# AaeL_AAEL014379 – AAEL014379-PA in Aedes aegypti [Q16GH4]

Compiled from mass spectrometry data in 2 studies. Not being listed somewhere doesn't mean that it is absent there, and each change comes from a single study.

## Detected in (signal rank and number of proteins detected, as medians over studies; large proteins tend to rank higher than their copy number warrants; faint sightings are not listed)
  midgut; no. 810 of 2900 (1 study)
  Aag-2 cells; no. 590 of 1400 (1 study)
  Aag-2 cells (Aedes aegypti with Chikungunya virus); no. 580 of 1300 (1 study)